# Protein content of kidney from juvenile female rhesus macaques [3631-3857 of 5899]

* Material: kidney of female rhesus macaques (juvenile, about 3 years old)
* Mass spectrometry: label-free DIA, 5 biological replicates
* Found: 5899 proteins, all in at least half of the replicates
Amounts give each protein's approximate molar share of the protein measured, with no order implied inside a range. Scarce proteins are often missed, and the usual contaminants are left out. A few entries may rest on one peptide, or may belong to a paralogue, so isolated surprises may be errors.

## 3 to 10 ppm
id	description
A0A0H4LFQ9	Immunglobulin light chain variable region
A0A0H4LHR0	Immunglobulin light chain variable region
A0A1D5Q0H3	
A0A1D5Q6A8	
A0A1D5Q761	
A0A1D5Q808	
A0A1D5Q9A9	
A0A1D5QC65	
A0A1D5QCL9	
A0A1D5QE17	
A0A1D5QJ12	
A0A1D5QJJ6	
A0A1D5QKT2	
A0A1D5QMK7	
A0A1D5QQ59	
A0A1D5QQ67	
A0A1D5QUF7	
A0A1D5QUU7	
A0A1D5QUY2	
A0A1D5QWG2	
A0A1D5R216	
A0A1D5R5S9	
A0A1D5R9F9	
A0A1D5RGF3	
A0A1D5RGK5	
A0A1D5RJA3	
A0A1D5RKV9	
ABCF3	ATP binding cassette subfamily F member 3
ABI3BP	ABI family member 3 binding protein
AKAP1	A-kinase anchor protein 1, mitochondrial
AS3MT	Arsenite methyltransferase
ASPSCR1	Tether containing UBX domain for GLUT4
ATG4B	Cysteine protease
ATP6V0C	V-type proton ATPase proteolipid subunit
ATXN3	ubiquitinyl hydrolase 1
BABAM2	BRISC and BRCA1-A complex member 2
BCAR1	BCAR1 scaffold protein, Cas family member
BLOC1S2	Biosis of lysosomal organelles complex 1 subunit 2
C14H11orf52	Chromosome 14 C11orf52 homolog
C1QTNF5	Complement C1q tumor necrosis factor-related protein 5
C3orf1	Complex I assembly factor TIMMDC1, mitochondrial
CALU	Calumenin
CAMK2D	calcium/calmodulin-dependent protein kinase
CC2D1B	Coiled-coil and C2 domain-containing protein 1B
CCDC25	Coiled-coil domain-containing protein 25
CCNY	Cyclin Y
CDH5	Cadherin 5
CDV3	Protein CDV3 homolog isoform b
CHCHD7	Coiled-coil-helix-coiled-coil-helix domain-containing protein 7
CIAO3	Cytosolic iron-sulfur assembly component 3
COPE	Coatomer subunit epsilon
COPS3	COP9 signalosome complex subunit 3
CPT1B	Carnitine O-palmitoyltransferase 1, muscle isoform
CYP1D1	Cytochrome P450 1A
CYP2D17	Cytochrome P450
DENND4C	DENN domain containing 4C
DIAPH1	Protein diaphanous homolog 1
DIO1	Iodothyronine deiodinase
DOCK1	Dedicator of cytokinesis 1
DYNLT1	Dynein light chain Tctex-type 1
EEFSEC	Selenocysteine-specific elongation factor
EFR3A	Protein EFR3 homolog A
EGK_00034	Huntingtin
EGK_01898	Podocin
EGK_04303	CAP-Gly domain-containing protein
EGK_05984	Cystatin-6
EGK_08715	5'-nucleotidase
EGK_08731	Signal transducer and activator of transcription
EGK_10008	Tyrosine-protein kinase receptor
EGK_10566	Protein FAM98C
EGK_11226	Oxygen-dependent coproporphyrinogen-III oxidase, mitochondrial
EGK_11301	N-alpha-acetyltransferase 50
EGK_11560	Protein kinase C delta type
EGK_14450	Desmoplakin
EGK_15363	Receptor-type tyrosine-protein phosphatase kappa
EGK_15484	Cation-independent mannose-6-phosphate receptor
EGK_17292	Zona occludens protein 1
EGK_18995	Armadillo repeat-containing protein 1
EGK_19866	Amine oxidase domain-containing protein
EGK_21334	CF120 protein
EIF2D	Eukaryotic translation initiation factor 2D
ELP3	Elongator complex protein 3
ERO1A	ERO1-like protein alpha
ESAM	Endothelial cell-selective adhesion molecule
EXOC3L2	Exocyst complex component 3 like 2
EXOSC6	Exosome complex component MTR3
EXT2	1-aminocyclopropane-1-carboxylate synthase-like protein 1
F6PN74	
F6RPS6	
F6TZC2	
F6VZB6	Laminin G domain-containing protein
F6YNU9	
F6Z131	
F6Z2W4	
F6Z8S4	Claudin
F7AGN0	
F7AS65	
F7BLN5	
F7C5U8	
F7EHY7	Proteasome assembly chaperone 2
F7FLE8	
F7GSN5	
F7H0J5	
F7H2Z6	
F7HRB8	
F7HSK3	
F7HU19	Immunoglobulin kappa variable 4-1
FAF2	FAS-associated factor 2
FAM103A1	RNA guanine-7 methyltransferase activating subunit
FAM234A	Protein FAM234A
FMO3	Dimethylaniline monooxygenase [N-oxide-forming] 3
G3BP2	Ras GTPase-activating protein-binding protein 2
G7MVQ3	
GAK	Cyclin-G-associated kinase
GID8	GID complex subunit 8 homolog
GIT1	GIT ArfGAP 1
GNAO1	Guanine nucleotide-binding protein G(o) subunit alpha
GNG12	Guanine nucleotide-binding protein subunit gamma
GOLGB1	Golgin B1
GOLT1B	Golgi transport 1B
H1-5	H1.5 linker histone, cluster member
H9FQ30	
H9Z3K0	
HECTD4	HECT domain E3 ubiquitin protein ligase 4
HSDL1	Inactive hydroxysteroid dehydrogenase-like protein 1
I0FV76	
KCNJ16	Inward rectifier potassium channel 16
KIRREL1	Kin of IRRE-like protein 1
LAMTOR4	Ragulator complex protein LAMTOR4
LANCL2	LanC-like protein 2
LDAH	Lipid droplet-associated hydrolase
LGALS3BP	Galectin-3-binding protein
LGALSL	Galectin
LHPP	Phospholysine phosphohistidine inorganic pyrophosphate phosphatase
LIMD1	LIM domain-containing protein 1
LONP2	Lon protease homolog 2, peroxisomal
LSS	Terpene cyclase/mutase family member
MAGED2	MAGE family member D2
MAP2K2	Dual specificity mitogen-activated protein kinase kinase 2
MAP2K3	mitogen-activated protein kinase kinase
MAP7D1	MAP7 domain-containing protein 1
MCFD2	Multiple coagulation factor deficiency 2, ER cargo receptor complex subunit
MOCS1	Molybdenum cofactor biosynthesis protein 1
MPDZ	Multiple PDZ domain protein
MRE11	Double-strand break repair protein
MRPL18	Large ribosomal subunit protein uL18m
MTRF1L	Peptide chain release factor 1-like, mitochondrial
MUC1	Mucin 1, cell surface associated
MYO15B	Myosin XVB
NADSYN1	Glutamine-dependent NAD(+) synthetase
NAGLU	Alpha-N-acetylglucosaminidase
NAT1	arylamine N-acetyltransferase
NECAP1	Adaptin ear-binding coat-associated protein 1
NEMF	Ribosome quality control complex subunit NEMF
NFIC	Nuclear factor 1
NRBP1	Nuclear receptor-binding protein
NSUN4	5-cytosine rRNA methyltransferase NSUN4
NTMT1	N-terminal Xaa-Pro-Lys N-methyltransferase 1
NUB1	NEDD8 ultimate buster 1
NUDT17	Nudix hydrolase 17
NUP133	Nucleoporin 133
NUP62	Nuclear pore glycoprotein p62
P2RX4	P2X purinoceptor
PARP4	Poly [ADP-ribose] polymerase
PCOLCE	Procollagen C-endopeptidase enhancer 1
PDS5A	PDS5 cohesin associated factor A
PFKP	ATP-dependent 6-phosphofructokinase
PIK3AP1	Phosphoinositide 3-kinase adapter protein 1
PLBD1	Phospholipase B-like
PPIC	Peptidyl-prolyl cis-trans isomerase
PROS1	Vitamin K-dependent protein S
PRPS1	Ribose-phosphate pyrophosphokinase 1
PSMG3	Proteasome assembly chaperone 3
PTK2	Focal adhesion kinase 1
QRSL1	Glutamyl-tRNA(Gln) amidotransferase subunit A, mitochondrial
RAB24	Ras-related protein Rab-24
RABGAP1L	Rab GTPase-activating protein 1-like
RBM22	Pre-mRNA-splicing factor RBM22
RBMS1	RNA binding motif single stranded interacting protein 1
RBMS3	RNA binding motif single stranded interacting protein 3
RIC8A	Synembryn
RPIA	Ribose-5-phosphate isomerase
RPRD1A	Regulation of nuclear pre-mRNA domain-containing protein
S100A9	Protein S100
SDF2L1	SDF2L1
SEC16A	Protein transport protein sec16
SEC24B	SEC24 homolog B, COPII coat complex component
SH3TC1	SH3 domain and tetratricopeptide repeats 1
SLC11A1	protein-serine/threonine phosphatase
SLC27A1	Arachidonate--CoA ligase
SLC7A9	b(0,+)-type amino acid transporter 1
SLCO4C1	Solute carrier organic anion transporter family member
SLFN5	Schlafen family member 5
SMTNL2	Smoothelin like 2
SNCA	Alpha-synuclein
SNW1	SNW domain-containing protein 1
SNX11	Sorting nexin-11
SPG21	Maspardin
STRN4	Striatin-4
STX3	Syntaxin-3
SUMF1	Sulfatase modifying factor 1
SUN2	Sad1 and UNC84 domain containing 2
SUPT4H1	Transcription elongation factor SPT4
SVIP	Small VCP interacting protein
TACC1	Transforming acidic coiled-coil containing protein 1
TBC1D15	TBC1 domain family member 15
TBCE	Tubulin-specific chaperone E
TBCK	TBC1 domain containing kinase
TBL1X	Transducin beta like 1 X-linked
TBL2	Transducin beta like 2
TFB1M	rRNA adenine N(6)-methyltransferase
TFRC	Transferrin receptor protein 1
TMEM201	Transmembrane protein 201
TMUB1	Transmembrane and ubiquitin-like domain-containing protein 1
TNIK	non-specific serine/threonine protein kinase
TP53BP1	TP53-binding protein 1
TP53BP2	Tumor protein p53 binding protein 2
TRIM25	E3 ubiquitin/ISG15 ligase TRIM25
TTLL12	Tubulin--tyrosine ligase-like protein 12
VCAN	Versican core protein
VPS28	Vacuolar protein sorting-associated protein 28 homolog
WDR37	WD repeat-containing protein 37
WDR54	WD repeat domain 54
XYLB	Xylulose kinase
YIPF4	Protein YIPF
ZMPSTE24	CAAX prenyl protease
ZNRF2	E3 ubiquitin-protein ligase ZNRF2